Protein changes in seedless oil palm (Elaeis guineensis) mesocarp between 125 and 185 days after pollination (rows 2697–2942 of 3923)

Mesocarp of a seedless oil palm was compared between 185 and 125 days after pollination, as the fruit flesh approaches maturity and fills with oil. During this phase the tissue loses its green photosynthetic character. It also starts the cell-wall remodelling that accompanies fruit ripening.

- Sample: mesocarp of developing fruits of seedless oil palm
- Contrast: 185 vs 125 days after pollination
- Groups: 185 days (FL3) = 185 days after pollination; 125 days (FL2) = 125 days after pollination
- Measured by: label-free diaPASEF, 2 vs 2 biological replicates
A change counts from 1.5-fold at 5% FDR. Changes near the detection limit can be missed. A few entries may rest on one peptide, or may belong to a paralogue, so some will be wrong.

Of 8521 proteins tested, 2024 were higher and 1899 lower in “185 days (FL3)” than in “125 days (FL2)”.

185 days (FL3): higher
gene or accession	name	fold	same direction in
ncbi_105057485	XP_019710414.1 thiamine pyrophosphokinase 1 isoform X1	2x	2/2
ncbi_105057792	XP_010938792.1 elongation factor Tu, mitochondrial	2x	2/2
ncbi_105050253		2x	2/2
ncbi_105054780	XP_010934672.1 myeloid leukemia factor 1	2x	2/2
ncbi_105041379	XP_010916642.1 uncharacterized protein LOC105041379 isoform X1	2x	2/2
ncbi_105055004	XP_010934993.1 endoplasmic reticulum-Golgi intermediate compartment protein 3	2x	2/2
ncbi_105038721	XP_019703493.1 protein transport protein Sec61 subunit alpha	2x	2/2
ncbi_105060244	XP_010942161.1 uncharacterized protein LOC105060244 isoform X1	2x	2/2
ncbi_105034802	XP_010908399.1 poly(ADP-ribose) glycohydrolase 1	2x	2/2
ncbi_105048676	XP_010926375.1 probable starch synthase 4, chloroplastic/amyloplastic	2x	2/2
ncbi_105045851	XP_010922576.1 clathrin heavy chain 1	2x	2/2
ncbi_105055201	XP_010935254.1 1,4-alpha-glucan-branching enzyme, chloroplastic/amyloplastic	2x	2/2
ncbi_105041978	XP_010917364.1 pectinesterase	2x	2/2
ncbi_105034899	XP_010908520.1 protein SLOW GREEN 1, chloroplastic	2x	2/2
ncbi_105043210	XP_010918975.1 uncharacterized protein LOC105043210 isoform X1	2x	2/2
ncbi_105042425	XP_019704883.1 uncharacterized protein LOC105042425 isoform X1	2x	2/2
ncbi_105054891	XP_010934822.1 adenylyl-sulfate kinase 3	2x	2/2
ncbi_105038120	XP_010912117.1 probable E3 ubiquitin-protein ligase ARI8	2x	2/2
ncbi_105055609	XP_010935791.1 2-methyl-6-phytyl-1,4-hydroquinone methyltransferase 1, chloroplastic	2x	2/2
ncbi_105057684	XP_010938673.1 uncharacterized protein LOC105057684	1.9x	2/2
ncbi_105058384	XP_010939606.1 short-chain dehydrogenase RED1	1.9x	2/2
ncbi_105048885	XP_010926664.1 DNA topoisomerase 3-beta isoform X1	1.9x	2/2
ncbi_105057468	XP_010938386.1 LOW QUALITY PROTEIN: UDP-glucuronic acid decarboxylase 2	1.9x	2/2
ncbi_105054071	XP_010933774.1 vacuolar protein sorting-associated protein 35B isoform X1	1.9x	2/2
ncbi_105035134	XP_010908865.1 FT-interacting protein 3-like	1.9x	2/2
ncbi_105036817	XP_010910854.1 mitochondrial carnitine/acylcarnitine carrier-like protein isoform X1	1.9x	2/2
ncbi_105047362	XP_010924575.1 malonate--CoA ligase isoform X1	1.9x	2/2
ncbi_105035895	XP_010909909.2 pentatricopeptide repeat-containing protein At1g55890, mitochondrial	1.9x	2/2
ncbi_105054487	XP_010934314.3 LOW QUALITY PROTEIN: exportin-4-like	1.9x	2/2
ncbi_105041280	XP_010916480.1 citrate synthase, glyoxysomal	1.9x	2/2
ncbi_105039069	XP_010913355.1 protein PHOX1	1.9x	2/2
ncbi_105046326	XP_010923187.1 UDP-glycosyltransferase 76F1	1.9x	2/2
ncbi_105048297	XP_010925867.1 eukaryotic translation initiation factor 3 subunit L isoform X1	1.9x	2/2
ncbi_105059908	XP_010941718.1 fructose-1,6-bisphosphatase 1, chloroplastic	1.9x	2/2
ncbi_105046499	XP_010923390.1 O-fucosyltransferase 36	1.9x	2/2
ncbi_105048819	XP_010926577.1 uncharacterized endoplasmic reticulum membrane protein YGL010W	1.9x	2/2
ncbi_105048473	XP_010926084.1 dihydroflavonol 4-reductase	1.9x	2/2
ncbi_105038525	XP_010912657.1 cullin-associated NEDD8-dissociated protein 1	1.9x	2/2
ncbi_105034783	XP_010908363.1 uncharacterized protein LOC105034783	1.9x	2/2
ncbi_105054827	XP_029123355.1 acetyl-coenzyme A carboxylase carboxyl transferase subunit alpha, chloroplastic	1.9x	2/2
ncbi_105054782	XP_010934675.1 hypersensitive-induced response protein 4 isoform X1	1.9x	2/2
ncbi_105057962	XP_010939006.1 flavin-containing monooxygenase FMO GS-OX-like 9 isoform X1	1.9x	2/2
ncbi_105037680	XP_010911620.1 isoflavone reductase-like protein	1.9x	2/2
ncbi_105040856	XP_010915893.1 vesicle-fusing ATPase	1.9x	2/2
ncbi_105033205	XP_019702131.1 senescence-specific cysteine protease SAG39	1.9x	2/2
ncbi_105055397	XP_019709843.1 uncharacterized protein LOC105055397	1.9x	2/2
ncbi_105054412	XP_029123193.1 peptidyl-prolyl cis-trans isomerase Pin1 isoform X1	1.9x	2/2
ncbi_105058066	XP_010939147.1 40S ribosomal protein S19-2	1.9x	2/2
ncbi_105047582	XP_010924866.1 isocitrate dehydrogenase	1.9x	2/2
ncbi_105040959	XP_010916030.1 fasciclin-like arabinogalactan protein 12	1.9x	2/2
ncbi_105047819	XP_010925208.1 calcium-binding mitochondrial carrier protein SCaMC-1 isoform X1	1.9x	2/2
ncbi_105060911	XP_019701476.1 phosphopantothenate--cysteine ligase 2 isoform X4	1.9x	2/2
ncbi_105039692	XP_010914246.1 40S ribosomal protein S11	1.9x	2/2
ncbi_105051786	XP_010930688.1 protein translocase subunit SECA2, chloroplastic	1.9x	2/2
ncbi_105059436	XP_010941031.1 uncharacterized protein LOC105059436	1.9x	2/2
ncbi_105047512	XP_010924757.1 NADPH-dependent diflavin oxidoreductase 1 isoform X1	1.9x	2/2
ncbi_105039698	XP_010914253.1 polygalacturonase QRT3	1.9x	2/2
ncbi_105059126	XP_010940645.1 protein LUTEIN DEFICIENT 5, chloroplastic	1.9x	2/2
ncbi_105033567	XP_010906728.1 vesicle-associated membrane protein 711 isoform X1	1.9x	2/2
ncbi_105047533	XP_029121103.1 plastidial pyruvate kinase 2 isoform X1	1.9x	2/2
ncbi_105047496	XP_010924736.1 enoyl-CoA delta isomerase 2, peroxisomal	1.9x	2/2
ncbi_105047250	XP_010924389.1 ras-related protein RABA1f	1.9x	2/2
ncbi_105038287	XP_029118373.1 uncharacterized protein LOC105038287 isoform X1	1.9x	2/2
ncbi_105035569	XP_010909468.1 transportin-1 isoform X1	1.9x	2/2
ncbi_105033346	XP_010906408.1 protein DGS1, mitochondrial	1.9x	2/2
ncbi_105051677	XP_010930513.1 ferrochelatase-2, chloroplastic isoform X1	1.9x	2/2
ncbi_105059832	XP_010941596.1 syntaxin-121	1.9x	2/2
ncbi_105053917	XP_010933559.1 glutamate dehydrogenase 2, mitochondrial	1.9x	2/2
ncbi_105032403	XP_010905150.1 probable acyl-activating enzyme 16, chloroplastic isoform X1	1.9x	2/2
ncbi_105044684	XP_019706392.1 thylakoid membrane protein TERC, chloroplastic	1.9x	2/2
ncbi_105039949	XP_010914583.1 huntingtin-interacting protein K	1.9x	2/2
ncbi_105036765	XP_010910802.1 cilia- and flagella-associated protein 298	1.9x	2/2
ncbi_105055464	XP_010935582.1 uncharacterized protein LOC105055464	1.9x	2/2
ncbi_105048932	XP_010926735.1 probable inactive ATP-dependent zinc metalloprotease FTSHI 5, chloroplastic	1.9x	2/2
ncbi_105035651	XP_010909578.1 amidophosphoribosyltransferase, chloroplastic	1.9x	2/2
ncbi_105045331	XP_010921875.1 probable glycerol-3-phosphate dehydrogenase	1.9x	2/2
ncbi_105041598	XP_010916839.1 uncharacterized protein LOC105041598	1.9x	2/2
ncbi_105034144	XP_010907494.1 UDP-sulfoquinovose synthase, chloroplastic	1.9x	2/2
ncbi_105056704	XP_010937310.1 3beta-hydroxysteroid-dehydrogenase/decarboxylase	1.9x	2/2
ncbi_105050498	XP_010928849.1 ras-related protein RGP1	1.9x	2/2
ncbi_105045696	XP_019706236.1 probable mediator of RNA polymerase II transcription subunit 37c	1.9x	2/2
ncbi_105045623	XP_010922276.1 uncharacterized protein LOC105045623 isoform X1	1.9x	2/2
ncbi_105034637	XP_010908157.3 pyrophosphate-energized vacuolar membrane proton pump	1.9x	2/2
ncbi_105047959	XP_010925423.1 photosystem I assembly factor PSA3, chloroplastic	1.9x	2/2
ncbi_105054160	XP_010933908.2 bifunctional dTDP-4-dehydrorhamnose 3,5-epimerase/dTDP-4-dehydrorhamnose reductase	1.9x	2/2
ncbi_105042563	XP_010918146.1 uncharacterized protein At4g08330, chloroplastic	1.9x	2/2
ncbi_105053728	XP_010933291.1 myosin-1 isoform X1	1.9x	2/2
ncbi_105035214	XP_029117707.1 importin beta-like SAD2 isoform X1	1.9x	2/2
ncbi_105049935	XP_010928044.1 ATP-dependent 6-phosphofructokinase 2	1.9x	2/2
ncbi_105033720	XP_010906925.2 agamous-like MADS-box protein AGL62	1.9x	2/2
ncbi_105055924	XP_010936257.1 nucleolar protein 6	1.9x	2/2
ncbi_105042511	XP_010918067.2 3-isopropylmalate dehydratase large subunit, chloroplastic-like	1.9x	2/2
ncbi_105032806	XP_029116971.1 protein DEHYDRATION-INDUCED 19 homolog 2 isoform X1	1.9x	2/2
ncbi_105056597		1.9x	2/2
ncbi_105040502	XP_010915357.1 NADP-dependent malic enzyme isoform X1	1.9x	2/2
ncbi_105039242	XP_010913625.1 spermine synthase	1.9x	2/2
ncbi_105043715	XP_010919681.1 LOW QUALITY PROTEIN: peptidyl-prolyl cis-trans isomerase FKBP20-2, chloroplastic	1.9x	2/2
ncbi_105051523	XP_010930313.1 cleavage and polyadenylation specificity factor subunit 3-I	1.9x	2/2
ncbi_105054070	XP_010933768.1 electron transfer flavoprotein-ubiquinone oxidoreductase, mitochondrial isoform X1	1.9x	2/2
ncbi_105056466	XP_010936977.1 alpha/beta hydrolase domain-containing protein WAV2 isoform X1	1.9x	2/2
ncbi_105055092	XP_010935107.1 synaptotagmin-2 isoform X1	1.9x	2/2
ncbi_105032405	XP_010905153.1 protein TIC 22-like, chloroplastic	1.9x	2/2
ncbi_105054295	XP_010934095.3 uncharacterized protein LOC105054295	1.9x	2/2
ncbi_105060178	XP_010942088.1 leucine aminopeptidase 2, chloroplastic	1.9x	2/2
ncbi_105043146	XP_010918871.1 protein VACUOLELESS1	1.9x	2/2
ncbi_105033645	XP_010906831.1 ferritin-4, chloroplastic	1.9x	2/2
ncbi_105040970	XP_010916040.1 acyl-coenzyme A oxidase 3, peroxisomal	1.9x	2/2
ncbi_105038385	XP_010912480.1 V-type proton ATPase 16 kDa proteolipid subunit	1.9x	2/2
ncbi_105033481	XP_010906611.1 vesicle-associated protein 1-3	1.9x	2/2
ncbi_105054173	XP_010933921.1 fasciclin-like arabinogalactan protein 8	1.9x	2/2
ncbi_105042510	XP_010918065.1 3-isopropylmalate dehydratase large subunit, chloroplastic	1.9x	2/2
ncbi_105044580	XP_010920819.1 probable AMP deaminase	1.9x	2/2
ncbi_105038967	XP_010913217.1 protein HOMOLOG OF MAMMALIAN LYST-INTERACTING PROTEIN 5 isoform X1	1.9x	2/2
ncbi_105042042	XP_010917447.1 exocyst complex component EXO70A1	1.9x	2/2
ncbi_105057235	XP_029124000.1 ABC transporter B family member 25, mitochondrial isoform X1	1.9x	2/2
ncbi_105041061	XP_010916154.1 uncharacterized protein LOC105041061	1.9x	2/2
ncbi_105055169	XP_010935213.1 choline/ethanolaminephosphotransferase 1 isoform X1	1.9x	2/2
ncbi_105060881	XP_010943038.1 probable mitochondrial import inner membrane translocase subunit TIM21	1.9x	2/2
ncbi_105054244	XP_010934028.2 subtilisin-like protease SBT3.5	1.9x	2/2
ncbi_105054657	XP_010934531.1 uncharacterized protein LOC105054657	1.9x	2/2
ncbi_105047091	XP_010924192.1 protein transport protein Sec24-like At3g07100	1.9x	2/2
ncbi_105042148	NP_001306837.1 agamous-like MADS-box protein AGL9 homolog	1.9x	2/2
ncbi_105055777	XP_010936061.1 FAD synthase isoform X1	1.9x	2/2

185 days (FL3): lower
gene or accession	protein name	fold	same direction in
ncbi_105047184	XP_010924299.2 aspartic proteinase oryzasin-1	1.9x	2/2
ncbi_105044685	XP_010920978.1 protein IN2-1 homolog B	1.9x	2/2
ncbi_105049117	XP_010926979.1 ankyrin repeat domain-containing protein 2A	1.9x	2/2
ncbi_105043736	XP_010919718.1 COP9 signalosome complex subunit 7 isoform X1	1.9x	2/2
ncbi_109506396	XP_029123173.1 uncharacterized protein LOC109506396	1.9x	2/2
ncbi_105042995	XP_010918691.1 translin isoform X1	1.9x	2/2
ncbi_105045277	XP_010921807.1 uncharacterized protein LOC105045277 isoform X1	1.9x	2/2
ncbi_105032609	XP_010905395.1 elongin-C	1.9x	2/2
ncbi_105038110	XP_010912106.1 probable prolyl 4-hydroxylase 4	1.9x	2/2
ncbi_105047156	XP_010924264.1 40S ribosomal protein S23	1.9x	2/2
ncbi_105056709	XP_010937317.1 sm-like protein LSM1B	1.9x	2/2
ncbi_105049768	XP_010927814.1 survival of motor neuron-related-splicing factor 30	1.9x	2/2
ncbi_105061308	XP_010943620.1 glutamate-1-semialdehyde 2,1-aminomutase, chloroplastic	1.9x	2/2
ncbi_105048001	XP_010925482.1 T-complex protein 1 subunit gamma	1.9x	2/2
ncbi_105043639	XP_010919566.1 uncharacterized protein LOC105043639	1.9x	2/2
ncbi_105046458	XP_010923360.1 DNA-binding protein DDB_G0278111	1.8x	2/2
ncbi_105039657	XP_010914175.1 protein KAKU4 isoform X1	1.8x	2/2
ncbi_105045880	XP_010922610.1 cinnamoyl-CoA reductase 1	1.8x	2/2
ncbi_105047110	XP_010924222.1 peptidyl-prolyl cis-trans isomerase CYP38, chloroplastic	1.8x	2/2
ncbi_105048014	XP_010925497.1 uncharacterized protein LOC105048014	1.8x	2/2
ncbi_105045463	XP_010922052.1 10 kDa chaperonin, mitochondrial isoform X1	1.8x	2/2
ncbi_105055443	XP_010935556.1 E3 ubiquitin-protein ligase RING1-like	1.8x	2/2
ncbi_105048512	XP_010926132.1 ubiquitin receptor RAD23d isoform X1	1.8x	2/2
ncbi_105043493	XP_019705681.1 trihelix transcription factor GTL1 isoform X1	1.8x	2/2
ncbi_105057505	XP_010938437.1 psbP domain-containing protein 7, chloroplastic	1.8x	2/2
ncbi_105034754	XP_010908321.1 30S ribosomal protein S17, chloroplastic	1.8x	2/2
ncbi_105047607	XP_010924904.1 uncharacterized protein LOC105047607	1.8x	2/2
ncbi_105055488	XP_010935625.1 splicing factor 3B subunit 2	1.8x	2/2
ncbi_105046352	XP_010923218.2 uncharacterized protein At2g39795, mitochondrial	1.8x	2/2
ncbi_105049743	XP_010927787.1 probable rRNA-processing protein EBP2 homolog isoform X1	1.8x	2/2
ncbi_105036964	XP_010910981.1 LOW QUALITY PROTEIN: IN2-2 protein-like, partial	1.8x	2/2
ncbi_105037165	XP_010911159.1 NADH dehydrogenase [ubiquinone] flavoprotein 1, mitochondrial	1.8x	2/2
ncbi_105034676	XP_010908258.1 uncharacterized protein LOC105034676 isoform X1	1.8x	2/2
ncbi_105047679	XP_010925020.1 nucleosome assembly protein 1	1.8x	2/2
ncbi_105037663	XP_010911608.1 short-chain dehydrogenase reductase 3b	1.8x	2/2
ncbi_105051465	XP_010930233.1 2-(3-amino-3-carboxypropyl)histidine synthase subunit 2	1.8x	2/2
ncbi_105054238	XP_010934018.1 uncharacterized protein LOC105054238	1.8x	2/2
ncbi_105047653	XP_010924984.1 protein decapping 5 isoform X1	1.8x	2/2
ncbi_105038913	XP_010913135.1 60S ribosomal protein L31	1.8x	2/2
ncbi_105050396	XP_010928696.1 probable protein phosphatase 2C 59 isoform X1	1.8x	2/2
ncbi_105058236	XP_010939411.1 bZIP transcription factor 46 isoform X1	1.8x	2/2
ncbi_105057469	XP_010938387.1 peter Pan-like protein	1.8x	2/2
ncbi_105036407	XP_010910477.1 non-lysosomal glucosylceramidase isoform X1	1.8x	2/2
ncbi_105033247	XP_010906269.1 subtilisin-like protease SBT1.7	1.8x	2/2
ncbi_105052517	XP_010931650.1 translationally-controlled tumor protein homolog	1.8x	2/2
ncbi_105056005	XP_010936368.1 nodulin-related protein 1	1.8x	2/2
ncbi_105040282	XP_029118964.1 MAR-binding filament-like protein 1 isoform X1	1.8x	2/2
ncbi_105060087	XP_010941980.1 pyruvate kinase isozyme A, chloroplastic isoform X1	1.8x	2/2
ncbi_105060441	XP_010942437.1 peroxiredoxin-2F, mitochondrial	1.8x	2/2
ncbi_105036375	XP_010910448.1 bifunctional TENA2 protein	1.8x	2/2
ncbi_105059894	XP_010941693.1 protein SUPPRESSOR OF FRI 4	1.8x	2/2
ncbi_105036294	XP_010910360.1 IN2-2 protein-like	1.8x	2/2
ncbi_105048542	XP_010926179.1 pyridoxal phosphate homeostasis protein	1.8x	2/2
ncbi_105041341	XP_010916577.1 STOREKEEPER protein	1.8x	2/2
ncbi_105056811	XP_010937431.1 uncharacterized protein LOC105056811 isoform X1	1.8x	2/2
ncbi_105033671	XP_010906864.1 eukaryotic translation initiation factor 5A	1.8x	2/2
ncbi_105034111	XP_010907443.1 interactor of constitutive active ROPs 2, chloroplastic isoform X1	1.8x	2/2
ncbi_105061135	XP_010943402.1 lactoylglutathione lyase	1.8x	2/2
ncbi_105035864	XP_010909877.1 aspartic proteinase-like protein 2 isoform X1	1.8x	2/2
ncbi_105052824	XP_010932064.1 grpE protein homolog 2, mitochondrial	1.8x	2/2
ncbi_105048988	XP_010926819.1 50S ribosomal protein L27, chloroplastic	1.8x	2/2
ncbi_109505336	XP_019703380.1 uncharacterized protein LOC109505336	1.8x	2/2
ncbi_105050239	XP_010928487.1 60S ribosomal protein L31	1.8x	2/2
ncbi_105036413	XP_010910480.1 protein PHLOEM PROTEIN 2-LIKE A1	1.8x	2/2
ncbi_105047069	XP_010924162.1 uncharacterized protein LOC105047069 isoform X1	1.8x	2/2
ncbi_105046736	XP_010923727.1 uncharacterized protein LOC105046736 isoform X1	1.8x	2/2
ncbi_105044713	XP_010921000.1 NADH dehydrogenase [ubiquinone] 1 alpha subcomplex subunit 8-A	1.8x	2/2
ncbi_105032930	XP_010905828.1 uncharacterized protein LOC105032930	1.8x	2/2
ncbi_105034671	XP_010908213.1 ubiquitin-conjugating enzyme E2 27 isoform X1	1.8x	2/2
ncbi_105039865	XP_029118778.1 U1 small nuclear ribonucleoprotein A isoform X1	1.8x	2/2
ncbi_105056965	XP_010937671.1 putative methylesterase 11, chloroplastic	1.8x	2/2
ncbi_105057165	XP_010937961.1 probable tRNA (guanine(26)-N(2))-dimethyltransferase 2	1.8x	2/2
ncbi_105040000	XP_010914662.1 tetratricopeptide repeat protein 1	1.8x	2/2
ncbi_105055502	XP_010935647.1 GPN-loop GTPase 3	1.8x	2/2
ncbi_105035798	XP_010909800.1 nucleolin 2	1.8x	2/2
ncbi_105060274	XP_010942223.1 uncharacterized protein LOC105060274	1.8x	2/2
ncbi_105050257	XP_010928517.1 uncharacterized protein LOC105050257	1.8x	2/2
ncbi_105045323	XP_010921862.1 elongation factor 1-beta	1.8x	2/2
ncbi_105057650	XP_010938623.1 adenosine deaminase-like protein	1.8x	2/2
ncbi_105051190	XP_010929803.1 small ubiquitin-related modifier 2	1.8x	2/2
ncbi_105041435	XP_010916710.1 cytochrome c oxidase subunit 6b-1	1.8x	2/2
ncbi_105047518	XP_010924764.1 neutral ceramidase isoform X1	1.8x	2/2
ncbi_105039723	XP_010914289.1 vacuolar-sorting receptor 6	1.8x	2/2
ncbi_105036301	XP_010910369.1 SUN domain-containing protein 4 isoform X1	1.8x	2/2
ncbi_105060183	XP_010942095.1 uncharacterized protein LOC105060183	1.8x	2/2
ncbi_105039460	XP_010913914.2 linoleate 13S-lipoxygenase 2-1, chloroplastic	1.8x	2/2
ncbi_105033208	XP_010906199.1 protein DEK isoform X1	1.8x	2/2
ncbi_105042239	XP_010917666.1 uncharacterized protein LOC105042239 isoform X1	1.8x	2/2
ncbi_105038042	XP_010912029.1 PI-PLC X domain-containing protein At5g67130 isoform X1	1.8x	2/2
ncbi_105055621	XP_010935814.1 malate dehydrogenase	1.8x	2/2
ncbi_105054879	XP_010934817.1 cytochrome b-c1 complex subunit 7-2	1.8x	2/2
ncbi_105054256	XP_010934044.1 40S ribosomal protein S17	1.8x	2/2
ncbi_105061040	XP_010943269.1 la-related protein 1A isoform X1	1.8x	2/2
ncbi_105050902	XP_010929423.1 glucan endo-1,3-beta-glucosidase 6	1.8x	2/2
ncbi_105047844	XP_010925250.1 peptidyl-prolyl cis-trans isomerase CYP95 isoform X1	1.8x	2/2
ncbi_105055981	XP_010936331.1 40S ribosomal protein S19-3	1.8x	2/2
ncbi_105033229	XP_010906237.1 protein PAM68, chloroplastic	1.8x	2/2
ncbi_105033382	XP_010906449.1 binding partner of ACD11 1	1.8x	2/2
ncbi_105046627	XP_010923577.1 26S proteasome non-ATPase regulatory subunit 10	1.8x	2/2
ncbi_105048677	XP_010926371.1 leucine-rich repeat extensin-like protein 4	1.8x	2/2
ncbi_105057687	NP_001306845.1 elongation factor 1-beta-like	1.8x	2/2
ncbi_105039809	XP_010914389.1 syntaxin-132	1.8x	2/2
ncbi_105036231	XP_010910298.1 oryzain gamma chain	1.8x	2/2
ncbi_105050544	XP_010928912.1 elongation factor Ts, mitochondrial isoform X1	1.8x	2/2
ncbi_105034218	XP_010907570.1 lysine--tRNA ligase isoform X1	1.8x	2/2
ncbi_105037984	XP_010911937.1 PTI1-like tyrosine-protein kinase At3g15890	1.8x	2/2
ncbi_105041159	XP_010916319.1 integrin-linked protein kinase 1	1.8x	2/2
ncbi_105049827	XP_010927888.1 flowering time control protein FPA isoform X1	1.8x	2/2
ncbi_105047838	XP_010925240.1 nudix hydrolase 19, chloroplastic isoform X1	1.8x	2/2
ncbi_105037938	XP_029118301.1 G-type lectin S-receptor-like serine/threonine-protein kinase At1g34300	1.8x	2/2
ncbi_105034333	XP_010907756.1 cathepsin B-like protease 3	1.8x	2/2
ncbi_105057660	XP_010938634.1 acyl carrier protein 2, mitochondrial isoform X1	1.8x	2/2
ncbi_105044173	XP_010920287.1 54S ribosomal protein L19, mitochondrial	1.8x	2/2
ncbi_105056571	XP_010937107.1 NAP1-related protein 2 isoform X1	1.8x	2/2
ncbi_105059745	XP_010941468.1 golgin subfamily A member 6-like protein 22	1.8x	2/2
ncbi_105042949	XP_010918991.1 uncharacterized protein LOC105042949 isoform X1	1.8x	2/2
ncbi_105042241	XP_010917667.1 serine/threonine-protein phosphatase 4 regulatory subunit 2-B isoform X1	1.8x	2/2
ncbi_105040281	XP_010915042.1 nuclear pore complex protein NUP50A	1.8x	2/2
ncbi_105039367	XP_010913809.1 probable protein phosphatase 2C 44	1.8x	2/2
ncbi_105049713	XP_019708007.1 glutamic acid-rich protein isoform X1	1.8x	2/2
ncbi_105040250	XP_010915004.1 superoxide dismutase	1.8x	2/2
ncbi_105036725	XP_019703230.1 multiple organellar RNA editing factor 2, chloroplastic	1.8x	2/2
ncbi_105057115	XP_010937887.1 ERBB-3 BINDING PROTEIN 1	1.8x	2/2